Mus musculus Protein regulator of cytokinesis 1 (Prc1) [Q99K43]

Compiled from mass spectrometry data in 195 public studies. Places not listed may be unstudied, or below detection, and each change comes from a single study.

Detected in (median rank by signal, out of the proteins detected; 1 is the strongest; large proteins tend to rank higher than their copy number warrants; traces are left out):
- B16-F10 cells	no. 1200 of 7400 (1 study)
- MII oocytes	no. 1100 of 5200 (3 studies, 1000 to 1800)
- IMG microglial cells	no. 1400 of 8300 (1 study)
- forearm bone	no. 1300 of 6400 (1 study)
- femur	no. 1300 of 6200 (1 study)
- pelvis	no. 1300 of 6100 (1 study)
- E0771 cells	no. 1300 of 6000 (1 study)
- round spermatids	no. 1600 of 7000 (1 study)
- kidney medullary cells	no. 1300 of 4200 (1 study)
- oocytes	no. 850 of 1600 (2 studies, 510 to 1200)
- calvaria	no. 1500 of 4600 (1 study)
- lung adenocarcinoma cells	no. 1700 of 5500 (1 study)
- lung tumor	no. 1500 of 4400 (1 study)
- morula	no. 1600 of 4300 (2 studies, 1500 to 1700)
- bone marrow inflammatory monocytes	no. 2000 of 6700 (1 study)
- spinal cord stem cell cultures	no. 2200 of 7700 (1 study)
- bone marrow-derived macrophages	no. 2100 of 6300 (3 studies, 1200 to 3400)
- KPK cells	no. 1600 of 3700 (1 study)
- muscle stem cells	no. 2200 of 6900 (1 study)
- lymph node T cells	no. 2200 of 7000 (1 study)
- neocortex	no. 1900 of 5100 (1 study)
- mIMCD-3 cells	no. 1900 of 5100 (2 studies, 1400 to 2500)
- MH22a cells	no. 2200 of 6300 (1 study)
- γδT17 cells	no. 2100 of 6100 (1 study)
- cortical GFP-negative cells	no. 1600 of 3200 (1 study)
- CGR8 cells	no. 2100 of 6000 (1 study)
- embryo	no. 2100 of 5400 (2 studies, 1000 to 3200)
- MutuDC cells	no. 2300 of 6400 (1 study)
- pluripotent stem cells	no. 2400 of 7000 (1 study)
- spermatogonia	no. 2200 of 5900 (2 studies, 1500 to 3000)
- MIN6 cells	no. 2700 of 8300 (1 study)
- late 2-cell embryo	no. 2100 of 5200 (2 studies, 2000 to 2200)
- embryonic stem cells	no. 2100 of 5000 (23 studies, middle half 1600 to 2400)
- blastocyst	no. 2100 of 5100 (2 studies, 2000 to 2200)
- neural stem cells	no. 1900 of 4000 (3 studies, 1800 to 2100)
- late 1-cell embryo	no. 2200 of 5200 (2 studies, 1800 to 2600)
- KP-1 cells	no. 1800 of 3600 (1 study)
- testis	no. 2600 of 7200 (5 studies, 1500 to 4900)
- 1-cell embryo	no. 1500 of 2500 (1 study)
- Th17 cells	no. 2400 of 6000 (1 study)
- embryonic fibroblasts	no. 2500 of 6400 (19 studies, middle half 2200 to 3200)
- spinal cord neural stem cells	no. 2300 of 5400 (1 study)
- spermatocytes	no. 2600 of 7000 (1 study)
- retinal progenitor cells	no. 2200 of 4700 (1 study)
- tenocytes	no. 2500 of 6200 (1 study)
- small cell lung cancer cells	no. 2400 of 5700 (1 study)
- NSC-34 cells	no. 2500 of 6300 (1 study)
- 2-cell embryo	no. 1500 of 2200 (1 study)
- Th2 cells	no. 2700 of 7200 (2 studies, 2100 to 3400)
- Hoxb8 progenitor cells	no. 2200 of 4800 (1 study)
- gastruloids	no. 2300 of 5000 (1 study)
- Neuro-2a cells	no. 2800 of 6900 (3 studies, 2300 to 4900)
- GT1-7 cells	no. 2200 of 4200 (1 study)
- cancer-associated fibroblasts	no. 2600 of 5500 (1 study)
- CLU177 cells	no. 2300 of 4100 (1 study)
- J774A.1 cells	no. 2700 of 5900 (1 study)
- anterior presomitic mesoderm	no. 3100 of 7500 (1 study)
- colon epithelial cells	no. 2800 of 6200 (2 studies, 2300 to 3400)
- cytotoxic T cells	no. 2900 of 6600 (5 studies, 2600 to 3100)
- posterior presomitic mesoderm	no. 3100 of 7400 (1 study)
- Ba/F3 cells	no. 2700 of 5300 (2 studies, 2500 to 2800)
- CD4+ T cells	no. 2900 of 6100 (5 studies, 2100 to 4100)
- NIH-3T3 cells	no. 2800 of 5700 (3 studies, 1500 to 3300)
- CD8+ T cells	no. 3100 of 6900 (8 studies, middle half 2400 to 3700)
- activated splenocytes	no. 2700 of 5000 (1 study)
- C2C12 cells	no. 3200 of 7200 (1 study)
- somites	no. 3300 of 7500 (1 study)
- mast cells	no. 3100 of 6600 (1 study)
- MEF cells	no. 2800 of 5100 (1 study)
- colon epithelium (Mus musculus with Citrobacter rodentium)	no. 3100 of 6300 (1 study)
- T cells	no. 3300 of 6800 (2 studies, 2700 to 3800)
- head	no. 3000 of 5800 (1 study)
- primary myoblasts	no. 3100 of 6000 (1 study)
- embryo head	no. 3500 of 7400 (1 study)
- N9 microglia	no. 3300 of 6300 (1 study)
- pericytes	no. 2900 of 5000 (1 study)
- pancreatic epithelial cells	no. 3100 of 5400 (1 study)
- spleen	no. 3900 of 8500 (4 studies, 860 to 5400)
- B16 cells	no. 3200 of 5600 (1 study)
- hepatoma cells	no. 4000 of 8600 (1 study)
- bEnd.3 cells	no. 3300 of 5300 (2 studies, 3300 to 3400)
- LLC cells	no. 3400 of 5500 (1 study)
- hematopoietic progenitor cells	no. 3700 of 6600 (1 study)
- Hepa 1-6 cells	no. 3600 of 6100 (2 studies, 2700 to 4600)
- mini-oocytes	no. 3700 of 6000 (1 study)
- blood progenitor cells	no. 4300 of 8300 (1 study)
- ML-1 cells	no. 4000 of 7000 (1 study)
- immortalized macrophages	no. 3400 of 4900 (1 study)
- BV-2 cells	no. 4100 of 7100 (2 studies, 2800 to 5300)
- fibroblasts	no. 4000 of 6400 (2 studies, 2400 to 5600)
- B cells	no. 4300 of 7500 (1 study)
- neuroblastoma tumor	no. 4600 of 8200 (2 studies, 3500 to 5700)
- cardiac outflow tract	no. 4100 of 6200 (1 study)
- LM3 cells	no. 4000 of 5800 (1 study)
- thymus	no. 4700 of 8000 (1 study)
- lung fibroblasts	no. 4600 of 7100 (1 study)
- ovary	no. 5200 of 7900 (1 study)

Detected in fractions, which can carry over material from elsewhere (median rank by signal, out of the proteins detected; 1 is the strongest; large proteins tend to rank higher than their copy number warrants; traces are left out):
- 4T1 cells, big extracellular vesicles	no. 72 of 620 (1 study)
- B16-F10 cells, extracellular vesicles	no. 250 of 1500 (1 study)
- pachytene/diplotene/diakinesis spermatocytes, chromatin	no. 310 of 2000 (1 study)
- embryonic stem cells, mitotic chromosomes	no. 440 of 3100 (1 study)
- embryonic stem cells, nuclear extract	no. 490 of 3800 (1 study)
- mesothelial cells, membranes	no. 660 of 6000 (1 study)
- C2C12 cells, nucleus	no. 740 of 5800 (1 study)
- RAW264.7 cells, phagosomes	no. 580 of 2800 (1 study)
- embryonic stem cells, nucleus	no. 830 of 4900 (2 studies, 350 to 1300)
- embryonic stem cells, chromatin	no. 920 of 3900 (4 studies, 750 to 1100)
- early differentiated embryonic stem cells, chromatin	no. 1000 of 4200 (1 study)
- pluripotent stem cells, chromatin	no. 1200 of 5600 (1 study)
- epiblast stem cells, chromatin	no. 1100 of 4000 (1 study)

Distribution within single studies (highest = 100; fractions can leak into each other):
- MII oocytes 100, morula 64, 8-cell embryo 60, late 1-cell embryo 56, down to 4-cell embryo 41
- fractions of neural stem cells: nucleus 100, whole 42, cytosol 26
- fractions of 4T1 cells: blebbisomes 100, motile vesicles 29, 2800 g pellet 20, large extracellular vesicles 15, down to small extracellular vesicles 2

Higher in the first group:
- B cells purified from lymph nodes of adult C57BL/6 mice; anti-CD40 (40 h) vs naive: quantified only in CD40 (n=3)
- B cells purified from lymph nodes of adult C57BL/6 mice; anti-CD40 + IL-4 (40 h) vs naive: quantified only in CD40 + IL-4 (n=3)
- B cells purified from lymph nodes of adult C57BL/6 mice; anti-IgM (40 h) vs naive: quantified only in IgM (n=3)
- B cells purified from lymph nodes of adult C57BL/6 mice; anti-IgM + anti-CD40 (40 h) vs naive: quantified only in IgM + CD40 (n=3); this study has 2 more such comparisons
- blastocysts from C57BL/6J female x PWK/PhJ male mice, cultured in vitro from 8-cell embryos vs full-grown oocytes of C57BL/6J female mice; blastocyst vs full-grown oocyte: quantified only in Blastocyst (n=2)
- C2C12 mouse myotubes; T-cadherin siRNA vs control siRNA: 2.3× (n=4)
- mouse C3H10T1/2 cells; Acly shRNA knockdown vs control: 1.7× (n=3)
- activated OT-1 CD8 T cells expanded in culture from mouse lymph nodes, fixed and sorted by cell cycle phase; late G1 (high phospho-Rb) vs G0/early G1 (low phospho-Rb): 2.4× (n=3)
- activated OT-1 CD8 T cells expanded in culture from mouse lymph nodes, fixed and sorted by cell cycle phase; S phase vs late G1 phase: 4.4× (n=3)
- activated OT-1 CD8 T cells expanded in culture from mouse lymph nodes, fixed and sorted by cell cycle phase; G2 and M phase vs late G1 phase: 7.8× (n=3)
- mouse embryonic fibroblasts and early iPSC colonies during reprogramming with Yamanaka factors; CYLD-deficient vs wild-type, day 4 of reprogramming: 1.7× (n=3)
- chromatin purified by SPACE from 46C mouse embryonic stem cells; 2i + LIF medium vs serum + LIF medium: 1.5× (n=2)
- epiblast-like cells differentiated for 48 h from mouse J1 embryonic stem cells vs naive mouse J1 embryonic stem cells cultured in 2i/LIF; epiblast-like cells (48 h differentiation) vs naive embryonic stem cells, both wild type: 1.7× (n=3)
- intestinal epithelial cells isolated from the colon of mice; wild-type Citrobacter rodentium infection vs uninfected: 1.5× (n=2)
- isolated glomeruli of mice; anti-THSD7A IgG vs control IgG, in wild-type mice: 4.3× (n=7)
- mouse embryonic fibroblast (MEF) cells; osmotic stress (sucrose 450 mosm/L, 24 h) vs control medium, both Bpgm knockdown: 1.8× (n=5)
- mouse MH22a hepatoma cells; tirapazamine-resistant subline (kept in 5 µM tirapazamine) vs parental line: 1.3× (n=3)
- neural stem cells differentiated in culture from mouse E14 embryonic stem cells; Mettl9 knockout vs wild type: 1.5× (n=3)
- NIH3T3 mouse fibroblast stable clones expressing human Erk1; Erk1 R84S vs wild-type Erk1, day 3: 1.8× (n=3)
- mouse NIH3T3 fibroblasts, fixed and sorted by cell cycle phase; G2 and M phase vs G1 phase: 11× (n=4)
- murine T cells; hypoxia vs normoxia, wild type: 1.8× (n=4)

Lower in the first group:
- splenic CD23+ B cells from mice, purified and stimulated in vitro; TLR9 ligand added vs none, in Rock1 knockout B cells stimulated with anti-IgM and anti-CD40: 1.3× (n=4)
- mouse Ba/F3 cells expressing FLT3-ITD with the insertion in the tyrosine kinase domain; quizartinib (24 h) vs untreated: 1.6× (n=4)
- tibial bone marrow of adult male C57BL/6JCrl mice; adenine-induced chronic kidney disease vs control diet, both vehicle-treated: 1.7× (n=5)
- membrane fraction of bone marrow cells from INR leukemic mice co-cultured with bone marrow endothelial cells; Compound 27 Elovl1 inhibitor (7 days) vs vehicle: 2.6× (n=3)
- brain of C57BL/6J mice; 4 weeks vs 1 week of age: 1.7× (n=9)
- cultured Kras-driven mouse cancer cells (PMXS vector control line); 24 h starvation vs untreated: 1.3× (n=3)
- mouse embryonic fibroblasts and early iPSC colonies during reprogramming with Yamanaka factors; day 3 vs day 0 of reprogramming, wild-type: 1.7× (n=3)
- mouse embryonic fibroblasts and early iPSC colonies during reprogramming with Yamanaka factors; day 3 vs day 0 of reprogramming, CYLD-deficient: 1.5× (n=3)
- cultured early preimplantation embryos of mice; cycloheximide (9 h) vs untreated (9 h): 2.2× (n=2)
- cultured early preimplantation embryos of mice; cycloheximide (12 h) vs untreated (12 h): 3.7× (n=2)
- cultured early preimplantation embryos of mice; untreated culture for 12 h vs 0 h: 1.9× (n=2)
- mouse E14Tg2a embryonic stem cells; CHIR99021 only (PD0325901 withdrawn) for 1 day vs 2iL: 1.7× (n=3)
- mouse E14Tg2a embryonic stem cells; CHIR99021 only (PD0325901 withdrawn) for 3 days vs 2iL: 2× (n=3)
- mouse embryonic stem cell-derived gastruloids; 96 h vs 0 h: 1.6× (n=3)
- mouse embryonic stem cell-derived gastruloids; 72 h vs 0 h: 1.8× (n=3)
- neutrophils differentiated from mouse Hoxb8 cells for 4 days vs mouse Hoxb8 cell-derived progenitors, before differentiation; day 4 neutrophils vs day 0 progenitors, control cells: 1.7× (n=3)
- immortalized mouse macrophages with CRISPR MARCKS knockout; LPS (24 h) vs untreated, in MARCKS knockout cells: 2.6× (n=3)
- mini-gut organoids grown from mouse Lgr5+ intestinal stem cells in Matrigel; differentiated enterocyte-like state (Wnt inhibition with IWP-2) vs crypt-like state (Wnt stimulation with CHIR99021): 1.9× (n=3)
- mini-gut organoids grown in Matrigel from mouse Lgr5+ intestinal stem cells; differentiated (Wnt inhibition, IWP-2) vs crypt-like (Wnt stimulation, CHIR99021): 1.8× (n=3)
- J774.2 mouse macrophage cells; Mycobacterium tuberculosis infection (MOI 5, 24 h) vs uninfected: 2.8× (n=3)
- mouse oocytes and preimplantation embryos; late 1-cell embryo vs MII oocyte: 1.8× (n=3)
- quiescent primary lung fibroblasts from mice, grown to confluence in culture; 450 mOsm/l medium vs 350 mOsm/l control, both at 37 °C: 1.6× (n=2)
- quiescent primary lung fibroblasts from mice, grown to confluence in culture; 32 °C vs 37 °C, both in 350 mOsm/l medium: 1.4× (n=2)
- mouse macrophages in culture; Neisseria OMVs (50 µg/mL, 24 h) vs PBS: 2.1× (n=3)
- cultured primary mouse mast cells; IL-4 vs untreated: 1.6× (n=4)
- cultured primary mouse mast cells; IgE and IL-4 vs untreated: 2.1× (n=4)
- cultured primary mouse mast cells; IgE and IL-33 vs untreated: 1.8× (n=4)
- cultured primary mouse mast cells; IL-4 and IL-33 vs untreated: 1.9× (n=4)
- cultured primary mouse mast cells; IgE, IL-4 and IL-33 vs untreated: 2.9× (n=4)
- MutuDC dendritic cell line from mouse; CpG vs mock: 3.1× (n=3)
- neocortex lysate of CD-1 mice; E15.5 vs E14: 2.5× (n=3)
- NIH3T3 mouse fibroblast stable clones expressing human Erk1; day 3 vs day 1 after plating, wild-type Erk1: 3× (n=3)
- NIH3T3 mouse fibroblast stable clones expressing human Erk1; day 3 vs day 1 after plating, Erk1 R84S: 1.8× (n=3)
- phagosomes isolated from RAW264.7 mouse macrophages; IFN-γ activation vs resting: 3.1× (n=3)
- RAW264.7-Dox-Cas9 mouse macrophage cells with Cas9 induced by doxycycline; LPS vs untreated, in ROSA control knockout cells: 2.8× (n=3)
- sorted male germ cells from mouse testis; round spermatids vs late diplotene spermatocytes: 2.6× (n=3)
- spleen of C57BL/6J mice; 4 weeks vs 1 week of age: 2.4× (n=10)
- spleen of C57BL/6J mice; 8 weeks vs 4 weeks of age: 1.6× (n=10)
- in vitro-expanded IL-17-producing γδ T cells from mouse lymph nodes; IL-1β and IL-23 (psoriatic) vs IL-7 alone (homeostatic): 1.8× (n=12)

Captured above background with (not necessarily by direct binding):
- anti-HA pull-downs from mouse B3 pre-B cells; HA-IKZF1 wild-type pull-down vs control cells pull-down: quantified only in IKZF1 wild type (n=3)
- immunoprecipitates from E11.5 mouse embryos; IFT140 pull-down vs GFP control pull-down, in wild-type embryos: quantified only in WT IFT140 IP (n=6)
- mitotic lysate pellet of metaphase-arrested mouse E14Tg2a embryonic stem cells; flow-sorted mitotic chromosomes vs mitotic lysate pellet: 5× (n=3)
- anti-FLAG pull-downs from Eif4a2-knockout mouse embryonic stem cells; FLAG-Eif4a2 isoform 1 pull-down vs empty FLAG vector: 44× (n=3)
- anti-FLAG pull-downs from Eif4a2-knockout mouse embryonic stem cells; FLAG-Eif4a2 PTC pull-down vs empty FLAG vector: 2.4× (n=3)
- anti-FLAG immunoprecipitates from mouse embryonic stem cells; tagged Ago2 pull-down vs untagged control: quantified only in Ago2 bait (n=3)
- immunoprecipitations from nuclear extracts of mouse E14 embryonic stem cells; anti-SUZ12 IP vs IgG control IP: quantified only in SUZ12 WT (n=3)
- anti-GFP pull-downs from mouse MIN6 cells expressing GFP-liprin-α1 vs anti-GFP pull-downs from mouse MIN6 cells expressing GFP; GFP-liprin-α1 pull-down vs GFP alone, basal glucose: quantified only in Liprin basal (n=3)
- streptavidin pull-downs of biotinylated proteins from S-phase synchronized mouse NIH3T3 cells; MCM2-TurboID pull-down vs control: 11× (n=2)
- streptavidin pull-downs of biotinylated proteins from S-phase synchronized mouse NIH3T3 cells; POLE3-TurboID pull-down vs control: 12× (n=2)
- streptavidin pull-downs of biotinylated proteins from S-phase synchronized mouse NIH3T3 cells; POLE4-TurboID pull-down vs control: 6.6× (n=2)
- streptavidin pull-downs with biotinylated RNA oligonucleotides from lysate of mouse NSC-34 cells; Biotin-pd7SK pull-down vs scrambled Biotin-scr control: 3.4× (n=3)
- nucleic acid affinity pull-downs from lysates of mouse RAW 264.7 macrophages; double-stranded ISD vs single-stranded ISD DNA: 2.1× (n=4)

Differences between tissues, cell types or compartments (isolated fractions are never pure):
- Mus musculus 4T1 cells; big EVs vs small EVs: quantified only in big EVs (n=3)
- extracellular vesicles from mouse 4T1 breast cancer cells; MoVes vs small EVs: 14× higher (n=3)
- extracellular vesicles from mouse 4T1 breast cancer cells; MoVes vs large EVs: 1.7× higher (n=3)
- Mus musculus; GFP-positive interneurons vs GFP-negative cells, both from sham mice: 2.1× higher (n=6)
- fractions of E14 mouse embryonic stem cells; nuclear extract vs cytosolic fraction: 5.5× higher (n=2)
- FACS-sorted cells from mouse embryonic stem cell-derived gastruloids; BFP-positive vs reporter-negative cells: 1.9× higher (n=3)
- mouse neural stem cells; nucleus vs whole cell input: 2.4× higher (n=4)
- mouse neural stem cells; nucleus vs cytosol: 3.8× higher (n=4)
- Mus musculus T-cell blasts; TIS vs parental cell lysate: 2.7× higher (n=3)
- Mus musculus T-cell blasts; exosomes vs parental cell lysate: 2.8× higher (n=3)
- Mus musculus T-cell blasts; TIS vs parental cell lysate: 6× higher (n=3)

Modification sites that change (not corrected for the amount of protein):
- S191 phosphorylation (Q99K43): mouse embryonic stem cells (E14TG2a) differentiated towards epiblast-like cells; 72 h of epiblast-like cell induction vs untreated: quantified only in 72 h (n=4)
- T470 phosphorylation (Q99K43): mouse NMuMG mammary epithelial cells stably expressing the indicated construct; full-length Fgfr2 overexpression vs GFP: 1.7× lower (n=4)
- T470 phosphorylation (Q99K43): mouse NMuMG mammary epithelial cells stably expressing the indicated construct; Fgfr2 lacking exon 18 overexpression vs GFP: 1.9× lower (n=4)